Quadriceps muscle proteome of wild-type mice on a high-fat diet (rows 1–260 of 2087)

Wild-type C57BL/6NJ mice were fed a high-fat diet to model diet-induced obesity, and their quadriceps muscle was powdered, lysed in urea and digested for tandem-mass-tag proteomics. These animals are the untreated comparison group in a study testing whether nicotinamide riboside, a precursor of NAD+, changes muscle metabolism and protein acetylation. The unenriched input digest was used, so the list reflects total muscle protein, not acetylated or phosphorylated peptides.

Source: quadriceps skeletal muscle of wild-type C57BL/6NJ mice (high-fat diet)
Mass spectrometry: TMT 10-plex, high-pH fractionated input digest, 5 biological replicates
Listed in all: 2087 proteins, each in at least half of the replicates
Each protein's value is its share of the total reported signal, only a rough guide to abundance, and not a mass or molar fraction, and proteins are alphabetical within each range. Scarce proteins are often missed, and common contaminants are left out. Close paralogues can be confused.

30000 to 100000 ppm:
gene	protein_id	protein_name
Ckm	P07310	Creatine kinase M-type
Myh4	Q5SX39	Myosin-4
Neb	A0A571BF58	Nebulin

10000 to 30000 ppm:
gene	accession	name
Actn3	O88990	Alpha-actinin-3
Atp2a1	Q8R429	Sarcoplasmic/endoplasmic reticulum calcium ATPase 1
Eno3	P21550	Beta-enolase
Mybpc2	Q5XKE0	Myosin-binding protein C, fast-type
Myl11	P97457	Myosin regulatory light chain 11
Myom2	Q14BI5	Myomesin 2
Pygm	Q9WUB3	Glycogen phosphorylase, muscle form
Ryr1	E9PZQ0	Ryanodine receptor 1
Tnni2	P13412	Troponin I, fast skeletal muscle

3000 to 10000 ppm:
gene	accession	name
Aco2	Q99KI0	Aconitate hydratase, mitochondrial
Actn2	Q9JI91	Alpha-actinin-2
Agl	F8VPN4	Amylo-1,6-glucosidase, 4-alpha-glucanotransferase
Ak1	Q9R0Y5	Adenylate kinase isoenzyme 1
Alb	P07724	Albumin
Aldoa	P05064	Fructose-bisphosphate aldolase A
Anxa6	P14824	Annexin A6
Atp5f1b	P56480	ATP synthase F(1) complex catalytic subunit beta, mitochondrial
Ca3	P16015	Carbonic anhydrase 3
Casq1	O09165	Calsequestrin-1
Ckmt2	Q6P8J7	Creatine kinase S-type, mitochondrial
Des	P31001	Desmin
Eef2	P58252	Elongation factor 2
Flnc	Q8VHX6	Filamin-C
Gpi	P06745	Glucose-6-phosphate isomerase
Hadha	Q8BMS1	Trifunctional enzyme subunit alpha, mitochondrial
Hspa8	P63017	Heat shock cognate 71 kDa protein
Ldha	A0A1B0GSX0	L-lactate dehydrogenase
Mb	P04247	Myoglobin
Mdh2	P08249	Malate dehydrogenase, mitochondrial
Myh1	Q5SX40	Myosin-1
Myh2	G3UW82	Myosin-2
Myl1	P05977	Myosin light chain 1/3, skeletal muscle isoform
Myoz1	Q9JK37	Myozenin-1
Naca	P70670	Nascent polypeptide-associated complex subunit alpha, muscle-specific form
Pfkm	P47857	ATP-dependent 6-phosphofructokinase, muscle type
Pgam2	O70250	Phosphoglycerate mutase 2
Pgk1	P09411	Phosphoglycerate kinase 1
Pvalb	P32848	Parvalbumin alpha
Slc25a4	P48962	ADP/ATP translocase 1
Srl	Q7TQ48	Sarcalumenin
Tf	Q921I1	Serotransferrin
Tpi1	P17751	Triosephosphate isomerase
Tpm2	P58774	Tropomyosin beta chain
Ugp2	Q91ZJ5	UTP--glucose-1-phosphate uridylyltransferase
Vdac1	Q60932	Non-selective voltage-gated ion channel VDAC1

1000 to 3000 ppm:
gene	accession	name
Acaa2	Q8BWT1	3-ketoacyl-CoA thiolase, mitochondrial
Acadl	A0A0R4J083	Long-chain-specific acyl-CoA dehydrogenase, mitochondrial
Acadm	P45952	Medium-chain specific acyl-CoA dehydrogenase, mitochondrial
Acads	Q07417	Short-chain specific acyl-CoA dehydrogenase, mitochondrial
Acadvl	P50544	Very long-chain specific acyl-CoA dehydrogenase, mitochondrial
Acat1	Q8QZT1	Acetyl-CoA acetyltransferase, mitochondrial
Acsl1	D3Z041	Long-chain-fatty-acid--CoA ligase 1
Acta1	P68134	Actin, alpha skeletal muscle
Adss1	P28650	Adenylosuccinate synthetase isozyme 1
Ahnak	E9Q616	AHNAK nucleoprotein (desmoyokin)
Akr1b1	P45376	Aldo-keto reductase family 1 member B1
Aldh1a1	P24549	Aldehyde dehydrogenase 1A1
Aldh6a1	Q9EQ20	Methylmalonate-semialdehyde/malonate-semialdehyde dehydrogenase [acylating], mitochondrial
Ampd1	Q3V1D3	AMP deaminase 1
Apoa1	Q00623	Apolipoprotein A-I
Aspn	Q99MQ4	Asporin
Atp5c1	A2AKU9	ATP synthase subunit gamma
Atp5pd	Q9DCX2	ATP synthase peripheral stalk subunit d, mitochondrial
Atp5po	Q9DB20	ATP synthase peripheral stalk subunit OSCP, mitochondrial
Cacna2d1	O08532	Voltage-dependent calcium channel subunit alpha-2/delta-1
Cfl2	P45591	Cofilin-2
Col6a1	Q04857	Collagen alpha-1(VI) chain
Cox4i1	P19783	Cytochrome c oxidase subunit 4 isoform 1, mitochondrial
Cox5a	P12787	Cytochrome c oxidase subunit 5A, mitochondrial
Cpt1b	Q924X2	Carnitine O-palmitoyltransferase 1, muscle isoform
Cs	Q9CZU6	Citrate synthase, mitochondrial
Ctsd	P18242	Cathepsin D
Cycs	P62897	Cytochrome c, somatic
Dcn	P28654	Decorin
Decr1	Q9CQ62	2,4-dienoyl-CoA reductase [(3E)-enoyl-CoA-producing], mitochondrial
Dlat	Q8BMF4	Dihydrolipoyllysine-residue acetyltransferase component of pyruvate dehydrogenase complex, mitochondrial
Dld	O08749	Dihydrolipoyl dehydrogenase, mitochondrial
Dmd	P11531	Dystrophin
Dync1h1	Q9JHU4	Cytoplasmic dynein 1 heavy chain 1
Eef1a2	P62631	Elongation factor 1-alpha 2
Eno1	P17182	Alpha-enolase
Eprs1	Q8CGC7	Bifunctional glutamate/proline--tRNA ligase
Etfa	Q99LC5	Electron transfer flavoprotein subunit alpha, mitochondrial
Etfb	Q9DCW4	Electron transfer flavoprotein subunit beta
Etfdh	Q921G7	Electron transfer flavoprotein-ubiquinone oxidoreductase, mitochondrial
Fabp3	P11404	Fatty acid-binding protein, heart
Fabp4	P04117	Fatty acid-binding protein, adipocyte
Fbn1	Q61554	Fibrillin-1
Fh	P97807	Fumarate hydratase, mitochondrial
Fhl1	A2AEX8	Four and a half LIM domains protein 1
Gapdh	P16858	Glyceraldehyde-3-phosphate dehydrogenase
Gbas	Q7TMG8	Glioblastoma amplified sequence
Glo1	Q9CPU0	Lactoylglutathione lyase
Gm20390	E9PZF0	Nucleoside diphosphate kinase
Got1	P05201	Aspartate aminotransferase, cytoplasmic
Got2	P05202	Aspartate aminotransferase, mitochondrial
Gpd1	P13707	Glycerol-3-phosphate dehydrogenase [NAD(+)], cytoplasmic
Gpd2	Q64521	Glycerol-3-phosphate dehydrogenase, mitochondrial
Gys1	Q9Z1E4	Glycogen [starch] synthase, muscle
Hadh	Q61425	Hydroxyacyl-coenzyme A dehydrogenase, mitochondrial
Hadhb	Q99JY0	Trifunctional enzyme subunit beta, mitochondrial
Hba-a1	Q91VB8	Alpha globin 1
Hpx	Q91X72	Hemopexin
Hsp90ab1	P11499	Heat shock protein HSP 90-beta
Hspa5	P20029	Endoplasmic reticulum chaperone BiP
Hspa9	P38647	Stress-70 protein, mitochondrial
Hspd1	P63038	60 kDa heat shock protein, mitochondrial
Hspg2	B1B0C7	Basement membrane-specific heparan sulfate proteoglycan core protein
Idh2	P54071	Isocitrate dehydrogenase [NADP], mitochondrial
Idh3a	A0A1L1STE6	Isocitrate dehydrogenase
Idh3b	Q91VA7	Isocitrate dehydrogenase
Idh3g	P70404	Isocitrate dehydrogenase [NAD] subunit gamma 1, mitochondrial
Immt	E9Q800	MICOS complex subunit MIC60
Klhl41	A2AUC9	Kelch-like protein 41
Lmna	P48678	Prelamin-A/C
Lrpprc	Q6PB66	Leucine-rich PPR motif-containing protein, mitochondrial
Lum	P51885	Lumican
Mdh1	P14152	Malate dehydrogenase, cytoplasmic
Mpc2	Q9D023	Mitochondrial pyruvate carrier 2
Mybph	P70402	Myosin-binding protein H
Myh3	P13541	Myosin-3
Myl3	P09542	Myosin light chain 3
Myot	Q9JIF9	Myotilin
Ndrg2	Q9QYG0	Protein NDRG2
Ndufa10	Q99LC3	NADH dehydrogenase [ubiquinone] 1 alpha subcomplex subunit 10, mitochondrial
Ndufs1	Q91VD9	NADH-ubiquinone oxidoreductase 75 kDa subunit, mitochondrial
Ndufv1	D3YUM1	NADH dehydrogenase [ubiquinone] flavoprotein 1, mitochondrial
Nnt	Q61941	NAD(P) transhydrogenase, mitochondrial
Ogdh	Q60597	2-oxoglutarate dehydrogenase complex component E1
Oxct1	Q9D0K2	Succinyl-CoA:3-ketoacid coenzyme A transferase 1, mitochondrial
P4hb	P09103	Protein disulfide-isomerase
Park7	Q99LX0	Parkinson disease protein 7 homolog
Pdha1	P35486	Pyruvate dehydrogenase E1 component subunit alpha, somatic form, mitochondrial
Pdhb	Q9D051	Pyruvate dehydrogenase E1 component subunit beta, mitochondrial
Pdhx	Q8BKZ9	Pyruvate dehydrogenase protein X component, mitochondrial
Pebp1	P70296	Phosphatidylethanolamine-binding protein 1
Phka1	A2AI89	Phosphorylase b kinase regulatory subunit
Phkb	Q7TSH2	Phosphorylase b kinase regulatory subunit beta
Plin4	A0A571BEC9	Perilipin-4
Ppia	P17742	Peptidyl-prolyl cis-trans isomerase A
Prdx1	P35700	Peroxiredoxin-1
Prelp	Q9JK53	Prolargin
Rpl4	Q9D8E6	Large ribosomal subunit protein uL4
Sdha	Q8K2B3	Succinate dehydrogenase [ubiquinone] flavoprotein subunit, mitochondrial
Sdhb	Q9CQA3	Succinate dehydrogenase [ubiquinone] iron-sulfur subunit, mitochondrial
Serpinb6a	F8WIV2	Serine (or cysteine) peptidase inhibitor, clade B, member 6a
Slc25a12	Q8BH59	Electrogenic aspartate/glutamate antiporter SLC25A12, mitochondrial
Slc25a3	G5E902	Phosphate carrier protein, mitochondrial
Smyd1	P97443	Histone-lysine N-methyltransferase Smyd1
Speg	E9QQ25	Striated muscle-specific serine/threonine-protein kinase
Stip1	Q60864	Stress-induced-phosphoprotein 1
Sucla2	Q9Z2I9	Succinate--CoA ligase [ADP-forming] subunit beta, mitochondrial
Synpo2	Q91YE8	Synaptopodin-2
Tnnc2	P20801	Troponin C, skeletal muscle
Tpm1	P58771	Tropomyosin alpha-1 chain
Trdn	E9Q9K5	Triadin
Trim72	Q1XH17	Tripartite motif-containing protein 72
Uba1	Q02053	Ubiquitin-like modifier-activating enzyme 1
Uqcrb	Q9CQB4	Cytochrome b-c1 complex subunit 7
Uqcrc1	Q9CZ13	Cytochrome b-c1 complex subunit 1, mitochondrial
Uqcrc2	Q9DB77	Cytochrome b-c1 complex subunit 2, mitochondrial
Uqcrfs1	Q9CR68	Cytochrome b-c1 complex subunit Rieske, mitochondrial
Vcp	Q01853	Transitional endoplasmic reticulum ATPase
Vdac2	G3UX26	Voltage-dependent anion-selective channel protein 2
Vdac3	J3QMG3	Voltage-dependent anion-selective channel protein 3
Vim	P20152	Vimentin

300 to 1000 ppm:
gene	protein_id	protein
Acot2	Q9QYR9	Acyl-coenzyme A thioesterase 2, mitochondrial
Adsl	P54822	Adenylosuccinate lyase
Aifm1	Q9Z0X1	Apoptosis-inducing factor 1, mitochondrial
Aldh2	P47738	Aldehyde dehydrogenase, mitochondrial
Apoa4	P06728	Apolipoprotein A-IV
Apobec2	Q9WV35	C->U-editing enzyme APOBEC-2
Asph	Q9CR06	Aspartyl/asparaginyl beta-hydroxylase
Atp1a2	D3YYN7	Sodium/potassium-transporting ATPase subunit alpha
Atp5me	Q06185	ATP synthase F(0) complex subunit e, mitochondrial
Atp5mf	P56135	ATP synthase F(0) complex subunit f, mitochondrial
Atp5pb	Q9CQQ7	ATP synthase peripheral stalk subunit b, mitochondrial
Bag3	Q9JLV1	BAG family molecular chaperone regulator 3
Cacnb1	A2A542	Voltage-dependent L-type calcium channel subunit beta-1
Camk2a	F8WIS9	Calcium/calmodulin-dependent protein kinase type II subunit alpha
Cand2	Q6ZQ73	Cullin-associated NEDD8-dissociated protein 2
Cavin1	O54724	Caveolae-associated protein 1
Ces1d	Q8VCT4	Carboxylesterase 1D
Chchd3	Q9CRB9	MICOS complex subunit Mic19
Cisd1	Q91WS0	CDGSH iron-sulfur domain-containing protein 1
Cmbl	Q8R1G2	Carboxymethylenebutenolidase homolog
Cmya5	E9QLJ0	Cardiomyopathy-associated protein 5
Col12a1	Q60847	Collagen alpha-1(XII) chain
Col6a2	Q02788	Collagen alpha-2(VI) chain
Coq8a	Q60936	Atypical kinase COQ8A, mitochondrial
Cox5b	P19536	Cytochrome c oxidase subunit 5B, mitochondrial
Cox6b1	P56391	Cytochrome c oxidase subunit 6B1
Cox6c	Q9CPQ1	Cytochrome c oxidase subunit 6C
Cpt2	P52825	Carnitine O-palmitoyltransferase 2, mitochondrial
Crat	H7BX88	Carnitine O-acetyltransferase
Cryab	P23927	Alpha-crystallin B chain
Dhrs7c	Q8CHS7	Dehydrogenase/reductase SDR family member 7C
Dysf	A0A0N4SUN3	Dysferlin
Echs1	Q8BH95	Enoyl-CoA hydratase, mitochondrial
Eci1	P42125	Enoyl-CoA delta isomerase 1, mitochondrial
Eef1g	Q9D8N0	Elongation factor 1-gamma
Eif5a	P63242	Eukaryotic translation initiation factor 5A-1
Fbp2	P70695	Fructose-1,6-bisphosphatase isozyme 2
Gart	Q64737	Trifunctional purine biosynthetic protein adenosine-3
Gatd3	Q9D172	Glutamine amidotransferase-like class 1 domain-containing protein 3, mitochondrial
Gc	P21614	Vitamin D-binding protein
Gdi2	Q61598	Rab GDP dissociation inhibitor beta
Gm3839	S4R1W1	Glyceraldehyde-3-phosphate dehydrogenase
Gstm1	P10649	Glutathione S-transferase Mu 1
Gstp1	P19157	Glutathione S-transferase P 1
H4c1	P62806	Histone H4
Hibch	Q8QZS1	3-hydroxyisobutyryl-CoA hydrolase, mitochondrial
Hint1	P70349	Adenosine 5'-monophosphoramidase HINT1
Hk2	O08528	Hexokinase-2
Hspa4	Q61316	Heat shock 70 kDa protein 4
Lama2	Q60675	Laminin subunit alpha-2
Lamc1	F8VQJ3	Laminin subunit gamma-1
Ldhb	P16125	L-lactate dehydrogenase B chain
Lonp1	Q8CGK3	Lon protease homolog, mitochondrial
Me1	P06801	NADP-dependent malic enzyme
Mtco2	P00405	Cytochrome c oxidase subunit 2
Mthfd1	Q922D8	C-1-tetrahydrofolate synthase, cytoplasmic
Myh11	A0A338P6K2	Myosin-11
Myh7	Q91Z83	Myosin-7
Myh9	Q8VDD5	Myosin-9
Mylk2	Q8VCR8	Myosin light chain kinase 2, skeletal/cardiac muscle
Ncl	P09405	Nucleolin
Ndufa4	Q62425	Cytochrome c oxidase subunit NDUFA4
Ndufa8	Q9DCJ5	NADH dehydrogenase [ubiquinone] 1 alpha subcomplex subunit 8
Ndufa9	A0A0R3P9C8	NADH dehydrogenase [ubiquinone] 1 alpha subcomplex subunit 9, mitochondrial
Ndufs8	Q8K3J1	NADH dehydrogenase [ubiquinone] iron-sulfur protein 8, mitochondrial
Npepps	Q11011	Puromycin-sensitive aminopeptidase
Padi2	Q08642	Protein-arginine deiminase type-2
Pcca	Q91ZA3	Propionyl-CoA carboxylase alpha chain, mitochondrial
Pdia3	P27773	Protein disulfide-isomerase A3
Pdlim3	A0A1B0GSX6	PDZ and LIM domain protein 3
Phb1	P67778	Prohibitin 1
Phb2	O35129	Prohibitin-2
Pkm	P52480	Pyruvate kinase PKM
Ppp1r3a	Q99MR9	Protein phosphatase 1 regulatory subunit 3A
Ppp2r1a	Q76MZ3	Serine/threonine-protein phosphatase 2A 65 kDa regulatory subunit A alpha isoform
Prdx2	Q61171	Peroxiredoxin-2
Prdx5	P99029	Peroxiredoxin-5, mitochondrial
Prdx6	Q6GT24	Peroxiredoxin-6
Pzp	Q61838	Pregnancy zone protein
Rtn2	O70622	Reticulon-2
Slc25a11	Q9CR62	Mitochondrial 2-oxoglutarate/malate carrier protein
Sod2	P09671	Superoxide dismutase [Mn], mitochondrial
Spnb1	Q3UGX2	Spectrin beta chain
Suclg1	Q9WUM5	Succinate--CoA ligase [ADP/GDP-forming] subunit alpha, mitochondrial
Synm	Q70IV5	Synemin
Taldo1	Q93092	Transaldolase
Tnnt3	A0A0R4J1B1	Troponin T, fast skeletal muscle
Tufm	Q8BFR5	Elongation factor Tu, mitochondrial
Unc45b	Q8CGY6	Protein unc-45 homolog B
Vcl	Q64727	Vinculin
Ywhae	P62259	14-3-3 protein epsilon

Fast-twitch glycolytic fibre proteins rank highest, including myosin-4 (the IIb heavy chain), alpha-actinin-3, fast troponin I, parvalbumin and the muscle forms of creatine kinase and glycogen phosphorylase. This fits the mouse quadriceps, which is mostly fast fibres. Albumin and serotransferrin come from blood retained in the tissue.